**CHLRE_03g158900v5 Dihydrolipoamide acetyltransferase component of pyruvate dehydrogenase complex, Chlamydomonas reinhardtii**

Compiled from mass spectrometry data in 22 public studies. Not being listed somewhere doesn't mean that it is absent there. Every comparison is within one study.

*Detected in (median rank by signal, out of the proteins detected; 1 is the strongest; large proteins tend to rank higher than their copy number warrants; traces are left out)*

cultured cells — no. 160 of 2600 (18 studies, middle half 75 to 190)

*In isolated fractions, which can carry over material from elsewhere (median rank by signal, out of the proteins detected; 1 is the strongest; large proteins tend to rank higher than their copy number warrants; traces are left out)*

cultured cells, membranes — no. 130 of 1800 (1 study)
cultured cells, thylakoids — no. 190 of 2200 (1 study)
cultured cells, nucleus — no. 110 of 460 (1 study)
cultured cells, thylakoid membranes — no. 230 of 1300 (1 study)